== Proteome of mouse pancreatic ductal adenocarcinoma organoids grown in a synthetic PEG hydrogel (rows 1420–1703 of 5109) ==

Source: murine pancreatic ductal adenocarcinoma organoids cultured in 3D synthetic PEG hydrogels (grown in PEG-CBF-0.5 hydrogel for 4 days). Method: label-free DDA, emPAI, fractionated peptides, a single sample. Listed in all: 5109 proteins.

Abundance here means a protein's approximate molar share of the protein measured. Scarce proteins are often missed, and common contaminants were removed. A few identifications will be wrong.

rank,gene,amount (ppm)
1420,Cpox,28
1421,Ppp2r1b,28
1422,Smc4,28
1423,Rrbp1,28
1424,Ppp4r3a,28
1425,Niban2,28
1426,Llgl2,28
1427,Drap1,28
1428,Znrd2,28
1429,Rnaseh2b,28
1430,Btf3l4,28
1431,Aldh1a1,28
1432,Bcl7b,28
1433,Dpm1,28
1434,Sumo1,28
1435,Ndrg1,28
1436,Snu13,28
1437,Gosr2,28
1438,Denr,28
1439,Mnat1,28
1440,Sfr1,28
1441,Gsdmd,28
1442,Golm1,28
1443,Gclc,28
1444,Mrps6,28
1445,Plpbp,28
1446,Pef1,28
1447,Plgrkt,28
1448,Ndufa5,28
1449,Ppp1r2,28
1450,Cldn3,28
1451,Rpl11,28
1452,Slc25a1,28
1453,Uba6,28
1454,Ddx46,27
1455,Aco1,27
1456,Smarca4,27
1457,Aifm1,27
1458,Hp1bp3,27
1459,Cpsf7,27
1460,Ctbp2,27
1461,Sh2d4a,27
1462,Nusap1,27
1463,Rgl3,27
1464,Nudt21,27
1465,Fam3c,27
1466,Dhcr7,27
1467,Uck2,27
1468,Ddx27,27
1469,Hnrnpll,27
1470,Ptgr2,27
1471,Tmed9,27
1472,Rab3d,27
1473,Arfgap2,27
1474,Bag2,27
1475,Mrps26,27
1476,Tsfm,27
1477,Tmed4,27
1478,Sucla2,27
1479,Itga2,27
1480,Mtrex,27
1481,Arhgef2,27
1482,Niban1,27
1483,Fkbp8,27
1484,Acot1,27
1485,Dhrs13,27
1486,Rrs1,27
1487,Nt5c2,26
1488,Lsr,26
1489,Cad,26
1490,Adsl,26
1491,Myo1c,26
1492,Cast,26
1493,Afdn,26
1494,Vti1b,26
1495,Hsd17b8,26
1496,Ckap4,26
1497,Hsd17b4,26
1498,Poldip3,26
1499,Ccdc124,26
1500,Bysl,26
1501,Carm1,26
1502,Ilkap,26
1503,Mtarc2,26
1504,Pgam5,26
1505,Xrcc4,26
1506,Sod2,26
1507,Akr1b7,26
1508,Copz1,26
1509,Ppp6c,26
1510,Rpl36,26
1511,Lamtor2,26
1512,Psmg4,26
1513,Ktn1,26
1514,Cdkn2aip,26
1515,Ccn1,26
1516,Idh3a,26
1517,Eps8,26
1518,Eif4h,26
1519,Gstt3,26
1520,Capns1,26
1521,Fntb,26
1522,Atp1b3,26
1523,Vps36,26
1524,Efemp1,26
1525,Mbnl2,26
1526,Ifitm2,26
1527,Tax1bp3,26
1528,Hikeshi,26
1529,Keap1,26
1530,Pclaf,26
1531,Atp5pf,26
1532,Ciao2b,26
1533,Smarcc1,26
1534,Xpnpep1,26
1535,Samhd1,26
1536,Dctn1,26
1537,Fh,26
1538,Usp15,25
1539,Rbm17,25
1540,Pcyt2,25
1541,Ivd,25
1542,Tm9sf3,25
1543,Pmpcb,25
1544,Wdr4,25
1545,Top2b,25
1546,Tsg101,25
1547,Nit2,25
1548,Gipc1,25
1549,Decr2,25
1550,Asph,25
1551,Cope,25
1552,Fnta,25
1553,Scamp1,25
1554,Nap1l4,25
1555,Pgap1,25
1556,Osbp,25
1557,Srrt,25
1558,Dync1li1,25
1559,Atp13a1,25
1560,Dync1li2,25
1561,Tnpo1,25
1562,Rrp1b,25
1563,Crip2,25
1564,Cdipt,25
1565,Emc10,25
1566,Tmem33,25
1567,Nucb2,25
1568,Surf4,25
1569,Q80WR5,25
1570,Ndufaf2,25
1571,Arl3,25
1572,Cdkn1b,25
1573,Rap1b,25
1574,Gtf2b,25
1575,Snf8,25
1576,Sorbs2,25
1577,Csnk2b,25
1578,Gfer,25
1579,Nxf1,25
1580,Clta,25
1581,Rps6ka3,25
1582,Mvp,25
1583,Lrrc40,25
1584,Trmt10c,25
1585,Eif4g2,25
1586,Zc3hc1,25
1587,Nfkb2,24
1588,Agpat2,24
1589,Capg,24
1590,Capza1,24
1591,Fkbp3,24
1592,Rnf114,24
1593,Exosc8,24
1594,Hibadh,24
1595,Alad,24
1596,Ndufv2,24
1597,Uqcrfs1,24
1598,Gar1,24
1599,Vps35,24
1600,Rpl7l1,24
1601,Them6,24
1602,Srsf7,24
1603,Rabep2,24
1604,Dsp,24
1605,Kif23,24
1606,Arhgef16,24
1607,Wdr18,24
1608,Tpx2,24
1609,Slc25a11,24
1610,Cxadr,24
1611,Wdr5,24
1612,Morf4l1,24
1613,Uhrf1,24
1614,Ipo7,24
1615,Ddx47,24
1616,Rfc3,24
1617,Ndufa9,24
1618,Ogt,24
1619,Usp4,24
1620,Cops3,24
1621,Galnt1,24
1622,Smarcd2,24
1623,Myo1e,24
1624,Larp4,24
1625,Sec63,24
1626,Eps8l2,24
1627,Acsl1,24
1628,Rbm26,24
1629,Plxnb2,24
1630,Pfdn5,23
1631,Zranb2,23
1632,Scamp2,23
1633,Gfus,23
1634,Pex14,23
1635,Cyp20a1,23
1636,Mbd3,23
1637,Txnrd1,23
1638,Wdr82,23
1639,Slc25a20,23
1640,Uggt1,23
1641,Elp4,23
1642,H6pd,23
1643,Clptm1,23
1644,Sec23ip,23
1645,Septin8,23
1646,Fsaf1,23
1647,Ccdc12,23
1648,Acaca,23
1649,Nudt2,23
1650,Cox5a,23
1651,Mphosph6,23
1652,Naa20,23
1653,Myadm,23
1654,Pno1,23
1655,Ufm1,23
1656,Vamp5,23
1657,Gm2a,23
1658,Stxbp2,23
1659,Ddx42,23
1660,Eml4,23
1661,Coa6,23
1662,Psca,23
1663,Ndufa3,23
1664,Wdr12,23
1665,Manf,23
1666,Rer1,23
1667,Mrpl14,23
1668,Impdh1,23
1669,Acat1,23
1670,Tmem11,23
1671,Dsg2,23
1672,Cttnbp2nl,23
1673,Kgd4,23
1674,Ndufb3,23
1675,Pes1,23
1676,Emc6,23
1677,Spcs1,23
1678,Rabac1,23
1679,Sh3bgrl3,23
1680,Lin7c,23
1681,Stx7,23
1682,Lactb2,23
1683,Arpin,23
1684,Slc25a24,23
1685,Psmg2,23
1686,Cox20,23
1687,Gltp,23
1688,Mak16,23
1689,Lman1,23
1690,Yipf5,23
1691,Gng5,23
1692,Elp2,23
1693,Msmo1,23
1694,Msh6,23
1695,Ipo9,23
1696,Prpf40a,23
1697,Pdcd11,23
1698,Cpsf3,23
1699,Pum3,23
1700,Nmt2,23
1701,Dlat,23
1702,Dnajc3,23
1703,Dkc1,23